**ZMO1870 (Probable nicotinate-nucleotide pyrophosphorylase [carboxylating]), Zymomonas mobilis**

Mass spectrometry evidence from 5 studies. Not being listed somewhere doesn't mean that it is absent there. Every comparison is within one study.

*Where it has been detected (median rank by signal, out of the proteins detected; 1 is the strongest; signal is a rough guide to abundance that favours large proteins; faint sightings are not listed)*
cultured cells — rank 720 of 1500 (5 studies, 560 to 760)

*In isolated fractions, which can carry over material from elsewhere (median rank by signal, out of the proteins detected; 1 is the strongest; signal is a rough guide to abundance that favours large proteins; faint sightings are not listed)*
cultured cells, culture medium — rank 300 of 1200 (1 study)

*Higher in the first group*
cellobiose-adapted growth vs glucose growth, in cell pellets of Zymomonas mobilis ZM4 expressing Caulobacter crescentus glycosyl hydrolase GH3: 1.9x (n=3)

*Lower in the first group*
100% hydrolysate vs minimal medium, in Zymomonas mobilis ZM4 cultures grown anaerobically: 1.5x (n=3)
0.6 M ethanol vs untreated minimal medium, in Zymomonas mobilis ZM4 cultures grown anaerobically: 1.7x (n=3)
0.8 M ethanol vs untreated minimal medium, in Zymomonas mobilis ZM4 cultures grown anaerobically: 1.9x (n=3)